# Os02g0121000 (glutamate--tRNA ligase), Oryza sativa

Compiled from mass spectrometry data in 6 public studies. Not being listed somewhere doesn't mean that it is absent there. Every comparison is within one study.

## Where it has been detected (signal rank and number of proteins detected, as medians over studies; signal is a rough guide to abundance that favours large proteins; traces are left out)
seed  no. 2100 of 6000 (1 study)
shoot  no. 2200 of 4300 (1 study)
shoot (Oryza sativa with Rhizoctonia solani)  no. 2200 of 4300 (1 study)
seedling  no. 2400 of 4200 (1 study)
leaf  no. 4100 of 7700 (4 studies, 3100 to 4500)

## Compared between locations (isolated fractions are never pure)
seed vs leaf [Oryza sativa]: 2.5× higher (n=3)